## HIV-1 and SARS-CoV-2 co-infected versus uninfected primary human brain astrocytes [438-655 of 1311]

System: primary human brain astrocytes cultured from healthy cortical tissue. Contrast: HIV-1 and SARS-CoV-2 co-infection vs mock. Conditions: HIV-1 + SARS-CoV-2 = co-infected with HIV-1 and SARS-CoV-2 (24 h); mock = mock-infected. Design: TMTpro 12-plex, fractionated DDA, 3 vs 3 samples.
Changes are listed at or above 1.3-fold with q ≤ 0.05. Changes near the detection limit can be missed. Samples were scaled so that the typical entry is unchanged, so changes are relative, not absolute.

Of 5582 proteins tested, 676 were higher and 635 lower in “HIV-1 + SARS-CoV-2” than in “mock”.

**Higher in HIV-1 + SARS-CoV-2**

| gene name | protein name | fold change | consistent replicates | q |
| --- | --- | --- | --- | --- |
| CRTAC1 | Cartilage acidic protein 1 | 1.6x | 3/3 | 0.01 |
| COA7 | Cytochrome c oxidase assembly factor 7 | 1.6x | 3/3 | 0.02 |
| MAFG | Transcription factor MafG | 1.6x | 3/3 | 0.02 |
| RBBP7 | Histone-binding protein RBBP7 | 1.6x | 3/3 | 0.01 |
| LSM6 | U6 snRNA-associated Sm-like protein LSm6 | 1.6x | 3/3 | 0.009 |
| BRD3 | Bromodomain-containing protein 3 | 1.6x | 3/3 | 0.008 |
| A2ML1 | Alpha-2-macroglobulin-like protein 1 | 1.6x | 3/3 | 0.03 |
| KCNAB2 | Voltage-gated potassium channel subunit beta-2 | 1.6x | 3/3 | 0.04 |
| RAB27B | Ras-related protein Rab-27B | 1.6x | 3/3 | 0.04 |
| DLG3 | Disks large homolog 3 | 1.6x | 3/3 | 0.01 |
| DHFR | Dihydrofolate reductase | 1.6x | 3/3 | 0.02 |
| CETN3 | Centrin-3 | 1.6x | 3/3 | 0.02 |
| BDH1 | D-beta-hydroxybutyrate dehydrogenase, mitochondrial | 1.6x | 3/3 | 0.03 |
| ALDH3B1 | Aldehyde dehydrogenase family 3 member B1 | 1.6x | 3/3 | 0.02 |
| DSP | Desmoplakin | 1.6x | 3/3 | 0.02 |
| LMNB2 | Lamin-B2 | 1.6x | 3/3 | 0.01 |
| SET | Protein SET | 1.6x | 3/3 | 0.01 |
| ATRAID | All-trans retinoic acid-induced differentiation factor | 1.6x | 3/3 | 0.03 |
| KHSRP | Far upstream element-binding protein 2 | 1.6x | 3/3 | 0.009 |
| SRSF9 | Serine/arginine-rich splicing factor 9 | 1.6x | 3/3 | 0.01 |
| TAF15 | TATA-binding protein-associated factor 2N | 1.6x | 3/3 | 0.009 |
| RBM25 | RNA-binding protein 25 | 1.6x | 3/3 | 0.01 |
| DNAJC8 | DnaJ homolog subfamily C member 8 | 1.6x | 3/3 | 0.008 |
| GLCE | D-glucuronyl C5-epimerase | 1.6x | 3/3 | 0.02 |
| GAR1 | H/ACA ribonucleoprotein complex subunit 1 | 1.6x | 3/3 | 0.009 |
| VAPA | Vesicle-associated membrane protein-associated protein A | 1.6x | 3/3 | 0.01 |
| SRSF12 | Serine/arginine-rich splicing factor 12 | 1.6x | 3/3 | 0.02 |
| SF3A3 | Splicing factor 3A subunit 3 | 1.6x | 3/3 | 0.008 |
| BSG | Basigin | 1.6x | 3/3 | 0.01 |
| MCM7 | DNA replication licensing factor MCM7 | 1.6x | 3/3 | 0.02 |
| HNRNPD | Heterogeneous nuclear ribonucleoprotein D0 | 1.6x | 3/3 | 0.01 |
| NCL | Nucleolin | 1.6x | 3/3 | 0.009 |
| HMGB3 | High mobility group protein B3 | 1.6x | 3/3 | 0.01 |
| PCNA | Proliferating cell nuclear antigen | 1.6x | 3/3 | 0.009 |
| OCIAD1 | OCIA domain-containing protein 1 | 1.6x | 3/3 | 0.009 |
| NUB1 | NEDD8 ultimate buster 1 | 1.6x | 3/3 | 0.009 |
| SF3B2 | Splicing factor 3B subunit 2 | 1.6x | 3/3 | 0.01 |
| DPF2 | Zinc finger protein ubi-d4 | 1.6x | 3/3 | 0.01 |
| PLA2G4A | Cytosolic phospholipase A2 | 1.6x | 3/3 | 0.01 |
| LSM4 | U6 snRNA-associated Sm-like protein LSm4 | 1.6x | 3/3 | 0.01 |
| ERP29 | Endoplasmic reticulum resident protein 29 | 1.6x | 3/3 | 0.01 |
| PRPF40A | Pre-mRNA-processing factor 40 homolog A | 1.6x | 3/3 | 0.01 |
| ZMAT2 | Zinc finger matrin-type protein 2 | 1.6x | 3/3 | 0.02 |
| TPR | Nucleoprotein TPR | 1.6x | 3/3 | 0.01 |
| NHP2 | H/ACA ribonucleoprotein complex subunit 2 | 1.6x | 3/3 | 0.01 |
| MCM6 | DNA replication licensing factor MCM6 | 1.6x | 3/3 | 0.01 |
| BNIP3 | BCL2/adenovirus E1B 19 kDa protein-interacting protein 3 | 1.6x | 3/3 | 0.04 |
| RCN2 | Reticulocalbin-2 | 1.6x | 3/3 | 0.03 |
| SNRNP70 | U1 small nuclear ribonucleoprotein 70 kDa | 1.6x | 3/3 | 0.01 |
| FEN1 | Flap endonuclease 1 | 1.6x | 3/3 | 0.01 |
| UXS1 | UDP-glucuronic acid decarboxylase 1 | 1.6x | 3/3 | 0.01 |
| EP400 | E1A-binding protein p400 | 1.6x | 3/3 | 0.02 |
| MCM3 | DNA replication licensing factor MCM3 | 1.6x | 3/3 | 0.01 |
| CNBP | CCHC-type zinc finger nucleic acid binding protein | 1.5x | 3/3 | 0.008 |
| VRK1 | Serine/threonine-protein kinase VRK1 | 1.5x | 3/3 | 0.01 |
| ITGB4 | Integrin beta-4 | 1.5x | 3/3 | 0.02 |
| PAF1 | RNA polymerase II-associated factor 1 homolog | 1.5x | 3/3 | 0.009 |
| SSU72 | RNA polymerase II subunit A C-terminal domain phosphatase SSU72 | 1.5x | 3/3 | 0.01 |
| IDH3A | Isocitrate dehydrogenase [NAD] subunit alpha, mitochondrial | 1.5x | 3/3 | 0.01 |
| PNN | Pinin | 1.5x | 3/3 | 0.01 |
| CDK11B | Cyclin-dependent kinase 11B | 1.5x | 3/3 | 0.01 |
| DEK | Protein DEK | 1.5x | 3/3 | 0.01 |
| BCLAF1 | Bcl-2-associated transcription factor 1 | 1.5x | 3/3 | 0.01 |
| HNRNPA1 | Heterogeneous nuclear ribonucleoprotein A1 | 1.5x | 3/3 | 0.01 |
| AK2 | Adenylate kinase 2, mitochondrial | 1.5x | 3/3 | 0.01 |
| ARID1A | AT-rich interactive domain-containing protein 1A | 1.5x | 3/3 | 0.01 |
| CFH | Complement factor H | 1.5x | 3/3 | 0.04 |
| FKBP11 | Peptidyl-prolyl cis-trans isomerase FKBP11 | 1.5x | 3/3 | 0.05 |
| HK2 | Hexokinase-2 | 1.5x | 3/3 | 0.02 |
| BCL7A | B-cell CLL/lymphoma 7 protein family member A | 1.5x | 3/3 | 0.01 |
| PAFAH1B3 | Platelet-activating factor acetylhydrolase IB subunit alpha1 | 1.5x | 3/3 | 0.009 |
| LGALS7 | Galectin-7 | 1.5x | 3/3 | 0.02 |
| APBB2 | Amyloid beta precursor protein binding family B member 2 | 1.5x | 3/3 | 0.02 |
| TOMM34 | Mitochondrial import receptor subunit TOM34 | 1.5x | 3/3 | 0.01 |
| ARGLU1 | Arginine and glutamate-rich protein 1 | 1.5x | 3/3 | 0.01 |
| SYF2 | Pre-mRNA-splicing factor SYF2 | 1.5x | 3/3 | 0.01 |
| HMOX2 | Heme oxygenase 2 | 1.5x | 3/3 | 0.02 |
| MCM4 | DNA replication licensing factor MCM4 | 1.5x | 3/3 | 0.01 |
| RBM27 | RNA-binding protein 27 | 1.5x | 3/3 | 0.01 |
| SMARCC1 | SWI/SNF complex subunit SMARCC1 | 1.5x | 3/3 | 0.02 |
| WDHD1 | WD repeat and HMG-box DNA-binding protein 1 | 1.5x | 3/3 | 0.01 |
| SCAF11 | Protein SCAF11 | 1.5x | 3/3 | 0.02 |
| PARP1 | Poly [ADP-ribose] polymerase 1 | 1.5x | 3/3 | 0.01 |
| BRD2 | Bromodomain-containing protein 2 | 1.5x | 3/3 | 0.01 |
| HNRNPA3 | Heterogeneous nuclear ribonucleoprotein A3 | 1.5x | 3/3 | 0.01 |
| SEC61B | Protein transport protein Sec61 subunit beta | 1.5x | 3/3 | 0.02 |
| MARCKSL1 | MARCKS-related protein | 1.5x | 3/3 | 0.01 |
| CRELD1 | Protein disulfide isomerase CRELD1 | 1.5x | 3/3 | 0.02 |
| RBM3 | RNA-binding protein 3 | 1.5x | 3/3 | 0.01 |
| ANP32B | Acidic leucine-rich nuclear phosphoprotein 32 family member B | 1.5x | 3/3 | 0.01 |
| ATP5F1E | ATP synthase F(1) complex subunit epsilon, mitochondrial | 1.5x | 3/3 | 0.01 |
| LUC7L2 | Putative RNA-binding protein Luc7-like 2 | 1.5x | 3/3 | 0.01 |
| SLC22A23 | Solute carrier family 22 member 23 | 1.5x | 3/3 | 0.02 |
| KPNA2 | Importin subunit alpha-1 | 1.5x | 3/3 | 0.01 |
| TOP1 | DNA topoisomerase 1 | 1.5x | 3/3 | 0.01 |
| HNRNPK | Heterogeneous nuclear ribonucleoprotein K | 1.5x | 3/3 | 0.01 |
| IRF2BP1 | Interferon regulatory factor 2-binding protein 1 | 1.5x | 3/3 | 0.01 |
| HNRNPA2B1 | Heterogeneous nuclear ribonucleoproteins A2/B1 | 1.5x | 3/3 | 0.02 |
| SAP30 | Histone deacetylase complex subunit SAP30 | 1.5x | 3/3 | 0.02 |
| TTC3 | E3 ubiquitin-protein ligase TTC3 | 1.5x | 3/3 | 0.04 |
| NDUFS5 | NADH dehydrogenase [ubiquinone] iron-sulfur protein 5 | 1.5x | 3/3 | 0.01 |
| TCEA1 | Transcription elongation factor A protein 1 | 1.5x | 3/3 | 0.01 |
| MCM5 | DNA replication licensing factor MCM5 | 1.5x | 3/3 | 0.02 |
| KMT2A | Histone-lysine N-methyltransferase 2A | 1.5x | 3/3 | 0.04 |
| PKP2 | Plakophilin-2 | 1.5x | 3/3 | 0.02 |
| ADH1B | All-trans-retinol dehydrogenase [NAD(+)] ADH1B | 1.5x | 3/3 | 0.04 |
| LSAMP | Limbic system-associated membrane protein | 1.5x | 3/3 | 0.01 |
| YY1 | Transcriptional repressor protein YY1 | 1.5x | 3/3 | 0.01 |
| MCM2 | DNA replication licensing factor MCM2 | 1.5x | 3/3 | 0.01 |

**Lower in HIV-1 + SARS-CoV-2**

| symbol | protein | fold change | consistent replicates | q |
| --- | --- | --- | --- | --- |
| VPS33A | Vacuolar protein sorting-associated protein 33A | 1.6x | 3/3 | 0.008 |
| CERS5 | Ceramide synthase 5 | 1.6x | 3/3 | 0.02 |
| GAS6 | Growth arrest-specific protein 6 | 1.6x | 3/3 | 0.02 |
| ZMPSTE24 | CAAX prenyl protease 1 homolog | 1.6x | 3/3 | 0.01 |
| EHHADH | Peroxisomal bifunctional enzyme | 1.6x | 3/3 | 0.01 |
| AKAP12 | A-kinase anchor protein 12 | 1.6x | 3/3 | 0.03 |
| PREPL | Prolyl endopeptidase-like | 1.6x | 3/3 | 0.01 |
| CLIC4 | Chloride intracellular channel protein 4 | 1.6x | 3/3 | 0.01 |
| DAPK3 | Death-associated protein kinase 3 | 1.6x | 3/3 | 0.01 |
| SEC24D | Protein transport protein Sec24D | 1.6x | 3/3 | 0.01 |
| ACTR2 | Actin-related protein 2 | 1.6x | 3/3 | 0.01 |
| DCTN5 | Dynactin subunit 5 | 1.6x | 3/3 | 0.02 |
| AP3S1 | AP-3 complex subunit sigma-1 | 1.6x | 3/3 | 0.02 |
| DYNLRB1 | Dynein light chain roadblock-type 1 | 1.5x | 3/3 | 0.01 |
| BPGM | Bisphosphoglycerate mutase | 1.5x | 3/3 | 0.04 |
| MMP2 | 72 kDa type IV collagenase | 1.5x | 3/3 | 0.04 |
| CYB5R1 | NADH-cytochrome b5 reductase 1 | 1.5x | 3/3 | 0.01 |
| PEAK1 | Inactive tyrosine-protein kinase PEAK1 | 1.5x | 3/3 | 0.01 |
| GBA1 | Lysosomal acid glucosylceramidase | 1.5x | 3/3 | 0.01 |
| DSTN | Destrin | 1.5x | 3/3 | 0.01 |
| RDH11 | Retinol dehydrogenase 11 | 1.5x | 3/3 | 0.01 |
| NCKAP1 | Nck-associated protein 1 | 1.5x | 3/3 | 0.04 |
| ADAMTSL1 | ADAMTS-like protein 1 | 1.5x | 3/3 | 0.02 |
| MSN | Moesin | 1.5x | 3/3 | 0.01 |
| LOXL1 | Lysyl oxidase homolog 1 | 1.5x | 3/3 | 0.02 |
| RDH13 | Retinol dehydrogenase 13 | 1.5x | 3/3 | 0.01 |
| TMEM62 | Transmembrane protein 62 | 1.5x | 3/3 | 0.01 |
| DYNC1H1 | Cytoplasmic dynein 1 heavy chain 1 | 1.5x | 3/3 | 0.01 |
| ICMT | Protein-S-isoprenylcysteine O-methyltransferase | 1.5x | 3/3 | 0.02 |
| ACLY | ATP-citrate synthase | 1.5x | 3/3 | 0.01 |
| YIF1A | Protein YIF1A | 1.5x | 3/3 | 0.04 |
| YKT6 | Synaptobrevin homolog YKT6 | 1.5x | 3/3 | 0.009 |
| ZYX | Zyxin | 1.5x | 3/3 | 0.01 |
| PRKACB | cAMP-dependent protein kinase catalytic subunit beta | 1.5x | 3/3 | 0.03 |
| CLTC | Clathrin heavy chain 1 | 1.5x | 3/3 | 0.01 |
| CLN3 | Battenin | 1.5x | 3/3 | 0.02 |
| ACOT1 | Acyl-coenzyme A thioesterase 1 | 1.5x | 3/3 | 0.04 |
| ALAD | Delta-aminolevulinic acid dehydratase | 1.5x | 3/3 | 0.03 |
| NID1 | Nidogen-1 | 1.5x | 3/3 | 0.01 |
| TOR1A | Torsin-1A | 1.5x | 3/3 | 0.03 |
| SH3BGRL3 | SH3 domain-binding glutamic acid-rich-like protein 3 | 1.5x | 3/3 | 0.01 |
| FLNC | Filamin-C | 1.5x | 3/3 | 0.02 |
| DVL3 | Segment polarity protein dishevelled homolog DVL-3 | 1.5x | 3/3 | 0.02 |
| MYO1E | Unconventional myosin-Ie | 1.5x | 3/3 | 0.01 |
| MT-ND4 | NADH-ubiquinone oxidoreductase chain 4 | 1.5x | 3/3 | 0.01 |
| SEC31A | Protein transport protein Sec31A | 1.5x | 3/3 | 0.01 |
| AP1G1 | AP-1 complex subunit gamma-1 | 1.5x | 3/3 | 0.01 |
| PIP5K1A | Phosphatidylinositol 4-phosphate 5-kinase type-1 alpha | 1.5x | 3/3 | 0.01 |
| PPP6C | Serine/threonine-protein phosphatase 6 catalytic subunit | 1.5x | 3/3 | 0.01 |
| DECR2 | Peroxisomal 2,4-dienoyl-CoA reductase [(3E)-enoyl-CoA-producing] | 1.5x | 3/3 | 0.01 |
| NAT14 | Probable N-acetyltransferase 14 | 1.5x | 3/3 | 0.02 |
| SACS | Sacsin | 1.5x | 3/3 | 0.01 |
| SLC33A1 | Acetyl-coenzyme A transporter 1 | 1.5x | 3/3 | 0.01 |
| ABRACL | Costars family protein ABRACL | 1.5x | 3/3 | 0.03 |
| MPDU1 | Mannose-P-dolichol utilization defect 1 protein | 1.5x | 3/3 | 0.01 |
| PGM3 | Phosphoacetylglucosamine mutase | 1.5x | 3/3 | 0.01 |
| TP53I3 | Quinone oxidoreductase PIG3 | 1.5x | 3/3 | 0.009 |
| COG7 | Conserved oligomeric Golgi complex subunit 7 | 1.5x | 3/3 | 0.01 |
| ALDH1L2 | Mitochondrial 10-formyltetrahydrofolate dehydrogenase | 1.5x | 3/3 | 0.03 |
| AP3M1 | AP-3 complex subunit mu-1 | 1.5x | 3/3 | 0.01 |
| AP3D1 | AP-3 complex subunit delta-1 | 1.5x | 3/3 | 0.01 |
| COPE | Coatomer subunit epsilon | 1.5x | 3/3 | 0.01 |
| TAP1 | Antigen peptide transporter 1 | 1.5x | 3/3 | 0.01 |
| REEP5 | Receptor expression-enhancing protein 5 | 1.5x | 3/3 | 0.02 |
| TRAM1 | Translocating chain-associated membrane protein 1 | 1.5x | 3/3 | 0.01 |
| EEF1G | Elongation factor 1-gamma | 1.5x | 3/3 | 0.02 |
| NEXN | Nexilin | 1.5x | 3/3 | 0.02 |
| PDLIM1 | PDZ and LIM domain protein 1 | 1.5x | 3/3 | 0.02 |
| NNMT | Nicotinamide N-methyltransferase | 1.5x | 3/3 | 0.01 |
| TLN1 | Talin-1 | 1.5x | 3/3 | 0.01 |
| CORO7 | Coronin-7 | 1.5x | 3/3 | 0.03 |
| ACTR1A | Alpha-centractin | 1.5x | 3/3 | 0.01 |
| CFL2 | Cofilin-2 | 1.5x | 3/3 | 0.01 |
| PHLDB1 | Pleckstrin homology-like domain family B member 1 | 1.5x | 3/3 | 0.01 |
| CCDC90B | Coiled-coil domain-containing protein 90B, mitochondrial | 1.5x | 3/3 | 0.02 |
| DES | Desmin | 1.5x | 3/3 | 0.04 |
| NDEL1 | Nuclear distribution protein nudE-like 1 | 1.5x | 3/3 | 0.03 |
| RARS1 | Arginine--tRNA ligase, cytoplasmic | 1.5x | 3/3 | 0.01 |
| ADH5 | Alcohol dehydrogenase class-3 | 1.5x | 3/3 | 0.01 |
| TM7SF3 | Transmembrane 7 superfamily member 3 | 1.5x | 3/3 | 0.02 |
| FLNA | Filamin-A | 1.5x | 3/3 | 0.02 |
| ATP9A | Probable phospholipid-transporting ATPase IIA | 1.5x | 3/3 | 0.01 |
| RHOJ | Rho-related GTP-binding protein RhoJ | 1.5x | 3/3 | 0.01 |
| DYNC1I2 | Cytoplasmic dynein 1 intermediate chain 2 | 1.5x | 3/3 | 0.04 |
| TRIM14 | Tripartite motif-containing protein 14 | 1.5x | 3/3 | 0.02 |
| PLOD1 | Procollagen-lysine,2-oxoglutarate 5-dioxygenase 1 | 1.5x | 3/3 | 0.01 |
| THBS1 | Thrombospondin-1 | 1.5x | 3/3 | 0.01 |
| NAGLU | Alpha-N-acetylglucosaminidase | 1.5x | 3/3 | 0.02 |
| BCAT1 | Branched-chain-amino-acid aminotransferase, cytosolic | 1.5x | 3/3 | 0.01 |
| DDX19A | ATP-dependent RNA helicase DDX19A | 1.5x | 3/3 | 0.03 |
| RERE | Arginine-glutamic acid dipeptide repeats protein | 1.5x | 3/3 | 0.04 |
| ZFYVE16 | Zinc finger FYVE domain-containing protein 16 | 1.5x | 3/3 | 0.04 |
| MBOAT7 | Membrane-bound acylglycerophosphatidylinositol O-acyltransferase MBOAT7 | 1.5x | 3/3 | 0.03 |
| NOMO1 | BOS complex subunit NOMO1 | 1.5x | 3/3 | 0.02 |
| SPTLC2 | Serine palmitoyltransferase 2 | 1.5x | 3/3 | 0.01 |
| CHURC1 | Protein Churchill | 1.5x | 3/3 | 0.01 |
| AP1S2 | AP-1 complex subunit sigma-2 | 1.5x | 3/3 | 0.03 |
| PPFIA4 | Liprin-alpha-4 | 1.5x | 3/3 | 0.02 |
| UCHL1 | Ubiquitin carboxyl-terminal hydrolase isozyme L1 | 1.5x | 3/3 | 0.01 |
| CYB5R3 | NADH-cytochrome b5 reductase 3 | 1.5x | 3/3 | 0.02 |
| SARS1 | Serine--tRNA ligase, cytoplasmic | 1.5x | 3/3 | 0.01 |
| PSMF1 | Proteasome inhibitor PI31 subunit | 1.5x | 3/3 | 0.03 |
| LDHA | L-lactate dehydrogenase A chain | 1.5x | 3/3 | 0.05 |
| EIF4A2 | Eukaryotic initiation factor 4A-II | 1.5x | 3/3 | 0.02 |
| ITGA11 | Integrin alpha-11 | 1.5x | 3/3 | 0.02 |
| EHD4 | EH domain-containing protein 4 | 1.5x | 3/3 | 0.01 |
| CD151 | CD151 antigen | 1.5x | 3/3 | 0.04 |
| IKBKB | Inhibitor of nuclear factor kappa-B kinase subunit beta | 1.5x | 3/3 | 0.01 |
| LAMC1 | Laminin subunit gamma-1 | 1.5x | 3/3 | 0.02 |